Cnot1, CCR4-NOT transcription complex, subunit 1 in Rattus norvegicus

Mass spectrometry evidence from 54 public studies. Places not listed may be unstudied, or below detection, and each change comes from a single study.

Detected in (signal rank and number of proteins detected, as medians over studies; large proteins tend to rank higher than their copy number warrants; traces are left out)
- heart primordium	#490 of 7200 (1 study)
- spermatocytes	#400 of 4300 (1 study)
- neurointermediate lobe of pituitary	#540 of 7400 (2 studies, 400 to 690)
- RCS cells	#390 of 3400 (1 study)
- spermatids	#480 of 4200 (1 study)
- Sertoli cells	#490 of 4400 (1 study)
- primitive heart tube	#680 of 7100 (1 study)
- INS-1E cells	#730 of 6300 (2 studies, 630 to 820)
- R28 cells	#720 of 4200 (1 study)
- thymus	#790 of 3800 (1 study)
- astrocytes	#830 of 3700 (1 study)
- frontal cortex	#1200 of 6700 (1 study)
- NR8383 cells	#1100 of 6000 (1 study)
- cortical neurons	#1100 of 4700 (1 study)
- INS-1 cells	#1200 of 5000 (1 study)
- prostate	#1100 of 3900 (1 study)
- cardiomyocytes	#1300 of 4000 (3 studies, 1100 to 2700)
- testis	#1600 of 5600 (1 study)
- lung	#1900 of 7600 (2 studies, 1800 to 2100)
- cardiac fibroblasts	#1200 of 2800 (1 study)
- kidney	#2200 of 7300 (3 studies, 1900 to 3000)
- cardiomyocyte-neuron co-culture	#1300 of 2500 (1 study)
- spinal cord	#2200 of 6700 (2 studies, 1600 to 2800)
- oligodendrocyte precursor cells	#1600 of 3400 (1 study)
- cultured neuronal cells	#2200 of 6300 (1 study)
- left atrium	#2100 of 5600 (1 study)
- right atrium	#2100 of 5700 (1 study)
- hippocampus	#2100 of 5200 (6 studies, 850 to 3300)
- left ventricle	#2200 of 5400 (1 study)
- medial prefrontal cortex	#2000 of 4500 (1 study)
- ovary	#1600 of 2400 (1 study)
- heart	#2600 of 6500 (2 studies, 1500 to 3700)
- liver	#2100 of 4100 (5 studies, 1400 to 2900)
- submandibular gland	#2200 of 4700 (1 study)
- skeletal muscle	#1900 of 3400 (1 study)
- right ventricle	#2400 of 5300 (1 study)
- heart left ventricle	#1900 of 3300 (1 study)
- brain	#2200 of 3900 (3 studies, 2100 to 2500)
- PC12 cells	#2300 of 3700 (2 studies, 2200 to 2400)
- atrial cardiomyocytes	#2600 of 4400 (1 study)
- glomerulus	#3200 of 6200 (1 study)
- cerebellum molecular layer	#2900 of 5100 (1 study)
- medial amygdala	#2800 of 4500 (1 study)
- bone marrow mesenchymal stromal cells	#3900 of 7300 (1 study)
- trigeminal ganglion	#3300 of 4800 (1 study)
- kidney tubules	#3700 of 5900 (1 study)

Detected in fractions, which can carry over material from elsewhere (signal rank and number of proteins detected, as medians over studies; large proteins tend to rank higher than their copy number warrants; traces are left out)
- L6 myoblasts, membranes	#220 of 6200 (1 study)
- INS-1E cells, membranes	#380 of 9300 (1 study)
- INS-1E cells, nucleus	#750 of 9300 (1 study)
- INS-1E cells, cytoplasm	#1300 of 6800 (1 study)
- frontal cortex, synaptosomes	#1500 of 6700 (1 study)

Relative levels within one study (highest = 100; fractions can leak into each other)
- fractions of INS-1E cells: membranes 100, nucleus 72, whole 54, cytoplasm 26

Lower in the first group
- 7-day myotubes vs undifferentiated myoblasts — membrane-enriched fraction of rat L6 myoblast cell line differentiated into myotubes — 1.5-fold (n=3)

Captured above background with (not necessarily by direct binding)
- Cypher-BioID2 pull-down vs BioID2 alone — streptavidin pull-downs of biotinylated proteins from neonatal rat ventricular cardiomyocytes expressing BioID2 — 2.9-fold (n=3)

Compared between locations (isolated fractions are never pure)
- cytoplasm vs total lysate — Rattus norvegicus INS-1E cells — 2.6-fold lower (n=3)
- testis vs kidney — Rattus norvegicus — 1.6-fold higher (n=4)